CLEC4D, C-type lectin domain family 4 member D, Homo sapiens

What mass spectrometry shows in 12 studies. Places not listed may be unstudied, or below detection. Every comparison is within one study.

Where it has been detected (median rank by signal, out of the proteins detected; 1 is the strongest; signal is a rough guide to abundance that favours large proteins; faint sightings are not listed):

• sputum	rank 1200 of 2600 (1 study)
• blood neutrophils	rank 1500 of 4000 (7 studies, 1200 to 2000)
• neutrophils	rank 1800 of 3000 (4 studies, 1400 to 2200)